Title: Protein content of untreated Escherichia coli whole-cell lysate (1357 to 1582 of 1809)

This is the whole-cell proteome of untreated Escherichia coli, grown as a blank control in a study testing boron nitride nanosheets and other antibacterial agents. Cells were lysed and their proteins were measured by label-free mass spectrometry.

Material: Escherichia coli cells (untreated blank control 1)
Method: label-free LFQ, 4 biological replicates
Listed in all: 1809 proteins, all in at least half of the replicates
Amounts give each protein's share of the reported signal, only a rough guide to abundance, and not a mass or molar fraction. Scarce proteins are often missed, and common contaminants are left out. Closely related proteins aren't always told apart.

Pyridoxal phosphate phosphatase YbhA (ybhA) [P21829]: 25 ppm; Nitrate/nitrite sensor protein NarX (narX) [P0AFA2]: 25 ppm; Inner membrane protein YejM (yejM) [P0AD27]: 25 ppm; RNA polymerase sigma-54 factor (rpoN) [P24255]: 25 ppm; DnaA initiator-associating protein DiaA (diaA) [P66817]: 25 ppm; Thioesterase 1/protease 1/lysophospholipase L1 (tesA) [P0ADA1]: 25 ppm; Lipoprotein-releasing system transmembrane protein LolE (lolE) [P75958]: 25 ppm; tRNA (guanosine(18)-2'-O)-methyltransferase (trmH) [P0AGJ2]: 25 ppm; Mechanosensing system component YbdG (ybdG) [P0AAT4]: 25 ppm; GTP 3',8-cyclase (moaA) [P30745]: 25 ppm; Sulfur carrier protein TusA (tusA) [P0A890]: 25 ppm; Glutaredoxin 1 (grxA) [P68688]: 25 ppm; Corrinoid adenosyltransferase (btuR) [P0A9H5]: 24 ppm; DNA-binding protein Fis (fis) [P0A6R3]: 24 ppm; Gamma-glutamyl-gamma-aminobutyrate hydrolase PuuD (puuD) [P76038]: 24 ppm.
Uncharacterized HTH-type transcriptional regulator YdjF (ydjF) [P77721]: 24 ppm; Cardiolipin synthase A (clsA) [P0A6H8]: 24 ppm; Nicotinamide-nucleotide amidohydrolase PncC (pncC) [P0A6G3]: 24 ppm; Multifunctional Ser/Thr-tRNA deacylase ProXp-y (proXp-y) [P64483]: 24 ppm; Multidrug resistance-like ATP-binding protein MdlA (mdlA) [P77265]: 24 ppm; Trans-aconitate 2-methyltransferase (tam) [P76145]: 24 ppm; Purine nucleoside phosphorylase YfiH (yfiH) [P33644]: 24 ppm; dTTP/UTP pyrophosphatase (yhdE) [P25536]: 24 ppm; Biotin sulfoxide reductase (bisC) [P20099]: 24 ppm; 2-dehydropantoate 2-reductase (panE) [P0A9J4]: 24 ppm; Pyruvate dehydrogenase complex repressor (pdhR) [P0ACL9]: 24 ppm; Protein CreA (creA) [P0AE91]: 24 ppm; D-methionine transport system permease protein MetI (metI) [P31547]: 23 ppm; Uncharacterized protein YaiL (yaiL) [P51024]: 23 ppm; Intermembrane phospholipid transporter YhdP (yhdP) [P46474]: 23 ppm.
Nicotinamidase (pncA) [P21369]: 23 ppm; Transcriptional regulator MntR (mntR) [P0A9F1]: 23 ppm; Glutathione S-transferase YfcF (yfcF) [P77544]: 23 ppm; D-2-hydroxyglutarate dehydrogenase (ydiJ) [P77748]: 23 ppm; Uncharacterized protein YaeQ (yaeQ) [P0AA97]: 23 ppm; Lipopolysaccharide assembly protein B (lapB) [P0AB58]: 23 ppm; PanD regulatory factor (panZ) [P37613]: 23 ppm; FKBP-type 16 kDa peptidyl-prolyl cis-trans isomerase (fkpB) [P0AEM0]: 23 ppm; Intermembrane phospholipid transport system lipoprotein MlaA (mlaA) [P76506]: 23 ppm; Glucose-1-phosphate thymidylyltransferase 2 (rffH) [P61887]: 23 ppm; Inner membrane protein YqjE (yqjE) [P64585]: 23 ppm; Molybdopterin-synthase adenylyltransferase (moeB) [P12282]: 23 ppm; Putative aminopeptidase SgcX (sgcX) [P39366]: 23 ppm; Inosine/xanthosine triphosphatase (yjjX) [P39411]: 22 ppm; Alpha-D-glucose 1-phosphate phosphatase YihX (yihX) [P0A8Y3]: 22 ppm.
Glucitol operon repressor (srlR) [P15082]: 22 ppm; Uncharacterized protein YfgD (yfgD) [P76569]: 22 ppm; Lipopolysaccharide 1,6-galactosyltransferase (waaB) [P27127]: 22 ppm; Uncharacterized protein YjjA (yjjA) [P18390]: 22 ppm; Transcriptional regulatory protein QseB (qseB) [P52076]: 22 ppm; Uncharacterized protein YdhS (ydhS) [P77148]: 22 ppm; Zinc chaperone YeiR (yeiR) [P33030]: 22 ppm; Replicative helicase loader DnaC (dnaC) [P0AEF0]: 22 ppm; Polyamine export protein (paeA) [P0AE45]: 22 ppm; 4-diphosphocytidyl-2-C-methyl-D-erythritol kinase (ispE) [P62615]: 22 ppm; Iron-sulfur cluster repair protein YtfE (ytfE) [P69506]: 22 ppm; 2-oxoadipate dioxygenase/decarboxylase (ydcJ) [P76097]: 22 ppm; NAD kinase (nadK) [P0A7B3]: 22 ppm; Transcriptional regulatory protein UhpA (uhpA) [P0AGA6]: 22 ppm; Murein hydrolase activator EnvC (envC) [P37690]: 22 ppm.
Lipid A biosynthesis myristoyltransferase (lpxM) [P24205]: 21 ppm; DNA polymerase III subunit tau (dnaX) [P06710]: 21 ppm; GDP-mannose pyrophosphatase (nudK) [P37128]: 21 ppm; NAD-capped RNA hydrolase NudC (nudC) [P32664]: 21 ppm; L-amino acid N-acetyltransferase AaaT (aaaT) [P46854]: 21 ppm; Endonuclease 4 (nfo) [P0A6C1]: 21 ppm; Oligopeptide transport ATP-binding protein OppD (oppD) [P76027]: 21 ppm; Ribosomal RNA large subunit methyltransferase F (rlmF) [P75782]: 21 ppm; HTH-type transcriptional repressor NanR (nanR) [P0A8W0]: 21 ppm; Uncharacterized protein YoaF (yoaF) [P64493]: 21 ppm; Intermembrane phospholipid transport system permease protein MlaE (mlaE) [P64606]: 21 ppm; Molybdopterin synthase sulfur carrier subunit (moaD) [P30748]: 21 ppm; Trp operon repressor (trpR) [P0A881]: 21 ppm; Uncharacterized HTH-type transcriptional regulator YeiE (yeiE) [P0ACR4]: 21 ppm; UPF0125 protein RatB (ratB) [P52119]: 21 ppm.
Uncharacterized oxidoreductase YgjR (ygjR) [P42599]: 21 ppm; Protein AmpE (ampE) [P0AE14]: 21 ppm; GTPase Era (era) [P06616]: 21 ppm; Fumarate reductase subunit D (frdD) [P0A8Q3]: 21 ppm; Inner membrane protein YccF (yccF) [P0AB12]: 21 ppm; 23S rRNA (guanine(745)-N(1))-methyltransferase (rlmA) [P36999]: 20 ppm; Sensor protein KdpD (kdpD) [P21865]: 20 ppm; tRNA (cytidine(34)-2'-O)-methyltransferase (trmL) [P0AGJ7]: 20 ppm; Protein MalY (malY) [P23256]: 20 ppm; Dual-specificity RNA pseudouridine synthase RluF (rluF) [P32684]: 20 ppm; Transcriptional regulator MraZ (mraZ) [P22186]: 20 ppm; Membrane-bound lysozyme inhibitor of C-type lysozyme (mliC) [P28224]: 20 ppm; Betaine aldehyde dehydrogenase (betB) [P17445]: 20 ppm; Phospholipase A1 (pldA) [P0A921]: 20 ppm; Apolipoprotein N-acyltransferase (lnt) [P23930]: 20 ppm.
Toxin-antitoxin biofilm protein TabA (tabA) [P0AF96]: 20 ppm; Regulatory protein AsnC (asnC) [P0ACI6]: 20 ppm; Homoserine kinase (thrB) [P00547]: 20 ppm; TorCAD operon transcriptional regulatory protein TorR (torR) [P38684]: 20 ppm; Formamidopyrimidine-DNA glycosylase (mutM) [P05523]: 20 ppm; tRNA threonylcarbamoyladenosine dehydratase (tcdA) [Q46927]: 20 ppm; Regulator of sigma D (rsd) [P0AFX4]: 20 ppm; Inner membrane protein YohC (yohC) [P0AD17]: 19 ppm; Uncharacterized protein YiiQ (yiiQ) [P32160]: 19 ppm; Sensor protein PhoQ (phoQ) [P23837]: 19 ppm; tRNA (guanine-N(1)-)-methyltransferase (trmD) [P0A873]: 19 ppm; Nucleoside triphosphate pyrophosphohydrolase (mazG) [P0AEY3]: 19 ppm; Fructose-1-phosphate phosphatase YqaB (yqaB) [P77475]: 19 ppm; PF03932 family protein CutC (cutC) [P67826]: 19 ppm; UPF0229 protein YeaH (yeaH) [P76235]: 19 ppm.
D-alanyl-D-alanine endopeptidase (pbpG) [P0AFI5]: 19 ppm; D-allose-binding periplasmic protein (alsB) [P39265]: 19 ppm; Iron-sulfur cluster assembly protein SufB (sufB) [P77522]: 19 ppm; Isochorismate synthase MenF (menF) [P38051]: 19 ppm; Protein YdhQ (ydhQ) [P77552]: 19 ppm; Glutamate-pyruvate aminotransferase AlaC (alaC) [P77434]: 19 ppm; Exu regulon transcriptional regulator (exuR) [P0ACL2]: 19 ppm; Protein YffB (yffB) [P24178]: 19 ppm; Uncharacterized Na(+)/H(+) exchanger YjcE (yjcE) [P32703]: 19 ppm; Uncharacterized protein YncE (yncE) [P76116]: 19 ppm; L-arabinose-binding periplasmic protein (araF) [P02924]: 19 ppm; ATP-dependent RNA helicase HrpB (hrpB) [P37024]: 19 ppm; Lipopolysaccharide assembly protein A (lapA) [P0ACV4]: 19 ppm; Uncharacterized HTH-type transcriptional regulator YafC (yafC) [P30864]: 19 ppm; HTH-type transcriptional repressor RspR (rspR) [P0ACM2]: 19 ppm.
Undecaprenyl-phosphate 4-deoxy-4-formamido-L-arabinose transferase (arnC) [P77757]: 18 ppm; DNA gyrase inhibitor YacG (yacG) [P0A8H8]: 18 ppm; L-threonine dehydratase catabolic TdcB (tdcB) [P0AGF6]: 18 ppm; Divalent-cation tolerance protein CutA (cutA) [P69488]: 18 ppm; Uxu operon transcriptional regulator (uxuR) [P39161]: 18 ppm; N-acetylmannosamine kinase (nanK) [P45425]: 18 ppm; Probable diguanylate cyclase DgcJ (dgcJ) [P76237]: 18 ppm; Na(+)/H(+) antiporter NhaB (nhaB) [P0AFA7]: 18 ppm; 5'/3'-nucleotidase SurE (surE) [P0A840]: 18 ppm; 2-octaprenyl-6-methoxyphenol hydroxylase (ubiH) [P25534]: 18 ppm; Uncharacterized protein YnfD (ynfD) [P76172]: 18 ppm; Protein YceI (yceI) [P0A8X2]: 18 ppm; Lipoprotein-releasing system transmembrane protein LolC (lolC) [P0ADC3]: 18 ppm; Homoserine O-succinyltransferase (metAS) [P07623]: 18 ppm; Sulfur carrier protein FdhD (fdhD) [P32177]: 18 ppm.
Uncharacterized protein YfcL (yfcL) [P64540]: 18 ppm; (S)-ureidoglycine aminohydrolase (allE) [P75713]: 18 ppm; Deoxyguanosinetriphosphate triphosphohydrolase (dgt) [P15723]: 18 ppm; D-serine dehydratase (dsdA) [P00926]: 18 ppm; Ribonuclease P protein component (rnpA) [P0A7Y8]: 18 ppm; Maltose/maltodextrin transport system permease protein MalF (malF) [P02916]: 18 ppm; Esterase YpfH (ypfH) [P76561]: 18 ppm; Glutathione transport system permease protein GsiC (gsiC) [P75798]: 17 ppm; Cell division protein ZapE (zapE) [P64612]: 17 ppm; Uncharacterized protein YdeI (ydeI) [P31130]: 17 ppm; DNA-binding transcriptional repressor YiaJ (yiaJ) [P37671]: 17 ppm; DNA-binding transcriptional activator EvgA (evgA) [P0ACZ4]: 17 ppm; HTH-type transcriptional regulator EbgR (ebgR) [P06846]: 17 ppm; Protein YqjC (yqjC) [P42616]: 17 ppm; Arginine N-succinyltransferase (astA) [P0AE37]: 17 ppm.
Uncharacterized protein YebV (yebV) [P64503]: 17 ppm; Putative gluconeogenesis factor (ybhK) [P75767]: 17 ppm; 5'-deoxynucleotidase YfbR (yfbR) [P76491]: 17 ppm; 2-oxo-tetronate isomerase (otnI) [Q46891]: 17 ppm; Lipid A 1-diphosphate synthase (lpxT) [P76445]: 17 ppm; Zinc chaperone YjiA (yjiA) [P24203]: 17 ppm; Sulfate transporter CysZ (cysZ) [P0A6J3]: 17 ppm; UPF0047 protein YjbQ (yjbQ) [P0AF48]: 17 ppm; 5-oxoprolinase subunit B (pxpB) [P0AAV4]: 17 ppm; Uncharacterized protein YbjS (ybjS) [P75821]: 17 ppm; Ion-translocating oxidoreductase complex subunit G (rsxG) [P77285]: 17 ppm; Xylulose kinase (xylB) [P09099]: 17 ppm; Phosphogluconate dehydratase (edd) [P0ADF6]: 17 ppm; Ferrochelatase (hemH) [P23871]: 17 ppm; Ras-like GTPase YcjX (ycjX) [P76046]: 16 ppm.
Phosphatase NudJ (nudJ) [P0AEI6]: 16 ppm; 2,4-dienoyl-CoA reductase [(2E)-enoyl-CoA-producing] (fadH) [P42593]: 16 ppm; Acyl-CoA thioester hydrolase YbgC (ybgC) [P0A8Z3]: 16 ppm; S-formylglutathione hydrolase YeiG (yeiG) [P33018]: 16 ppm; tRNA 2-selenouridine synthase (selU) [P33667]: 16 ppm; Replication-associated recombination protein A (rarA) [P0AAZ4]: 16 ppm; Disulfide bond formation protein B (dsbB) [P0A6M2]: 16 ppm; ABC transporter arginine-binding protein 1 (artJ) [P30860]: 16 ppm; Putative transport protein YidE (yidE) [P60872]: 16 ppm; Formate-dependent phosphoribosylglycinamide formyltransferase (purT) [P33221]: 16 ppm; Cytochrome c-type biogenesis protein CcmF (ccmF) [P33927]: 16 ppm; Probable phosphoribulokinase (prkB) [P0AEX5]: 16 ppm; Molybdenum cofactor guanylyltransferase (mobA) [P32173]: 16 ppm; Elongation factor P--(R)-beta-lysine ligase (epmA) [P0A8N7]: 16 ppm; Protein YecM (yecM) [P52007]: 16 ppm.
UPF0231 protein YacL (yacL) [P0A8E5]: 16 ppm; Protein ApaG (apaG) [P62672]: 16 ppm; N-acetylmuramoyl-L-alanine amidase AmiC (amiC) [P63883]: 16 ppm; Phosphatidylglycerol--prolipoprotein diacylglyceryl transferase (lgt) [P60955]: 16 ppm; Pimeloyl-[acyl-carrier protein] methyl ester esterase (bioH) [P13001]: 15 ppm; Ribosomal RNA large subunit methyltransferase H (rlmH) [P0A8I8]: 15 ppm; Stress response kinase A (srkA) [P0C0K3]: 15 ppm; tRNA 5-methylaminomethyl-2-thiouridine biosynthesis bifunctional protein MnmC (mnmC) [P77182]: 15 ppm; Signal transduction protein PmrD (pmrD) [P37590]: 15 ppm; Adenosylcobinamide-GDP ribazoletransferase (cobS) [P36561]: 15 ppm; Phytase AppA (appA) [P07102]: 15 ppm; Regulator of sigma-E protease RseP (rseP) [P0AEH1]: 15 ppm; D-ribose pyranase (rbsD) [P04982]: 15 ppm; Protoporphyrinogen IX dehydrogenase [quinone] (hemG) [P0ACB4]: 15 ppm; UPF0053 inner membrane protein YfjD (yfjD) [P37908]: 15 ppm.
Probable dimethyl sulfoxide reductase chain YnfF (ynfF) [P77783]: 15 ppm; ATP-dependent DNA helicase RecG (recG) [P24230]: 15 ppm; Acetolactate synthase isozyme 3 large subunit (ilvI) [P00893]: 15 ppm; Transcription elongation factor GreB (greB) [P30128]: 15 ppm; D-aminoacyl-tRNA deacylase (dtd) [P0A6M4]: 15 ppm; L-idonate 5-dehydrogenase (NAD(P)(+)) (idnD) [P39346]: 15 ppm; UPF0053 protein YegH (yegH) [P76389]: 15 ppm; Lipopolysaccharide glucosyltransferase WaaO (waaO) [P27128]: 14 ppm; Intermembrane phospholipid transport system binding protein MlaB (mlaB) [P64602]: 14 ppm; Putative aga operon transcriptional repressor (agaR) [P0ACK2]: 14 ppm; Protein Syd (syd) [P0A8U0]: 14 ppm; Ribosomal-protein-serine acetyltransferase (rimL) [P13857]: 14 ppm; Lipopolysaccharide core heptose(I) kinase WaaP (waaP) [P25741]: 14 ppm; Uncharacterized protein YaeR (yaeR) [P52096]: 14 ppm; Putative glutamate--cysteine ligase 2 (ybdK) [P77213]: 14 ppm.
Maltose O-acetyltransferase (maa) [P77791]: 14 ppm; Ribosome modulation factor (rmf) [P0AFW2]: 14 ppm; Uncharacterized protein YjdJ (yjdJ) [P39274]: 14 ppm; HTH-type transcriptional regulator GalS (galS) [P25748]: 14 ppm; Putative transport protein YdiK (ydiK) [P0AFS7]: 14 ppm; Thiol:disulfide interchange protein DsbE (dsbE) [P0AA86]: 14 ppm; Transcriptional repressor FrmR (frmR) [P0AAP3]: 14 ppm; Lipopolysaccharide core heptose(II)-phosphate phosphatase (ais) [P45565]: 14 ppm; Acetolactate synthase isozyme 3 small subunit (ilvH) [P00894]: 14 ppm; L-amino acid N-acyltransferase MnaT (mnaT) [P76112]: 14 ppm; O-antigen ligase (waaL) [P27243]: 13 ppm; Thiamine-binding periplasmic protein (thiB) [P31550]: 13 ppm; Formate dehydrogenase, cytochrome b556(fdo) subunit (fdoI) [P0AEL0]: 13 ppm; N5-carboxyaminoimidazole ribonucleotide synthase (purK) [P09029]: 13 ppm; Tat proofreading chaperone DmsD (dmsD) [P69853]: 13 ppm.
Peptidoglycan D,D-transpeptidase MrdA (mrdA) [P0AD65]: 13 ppm.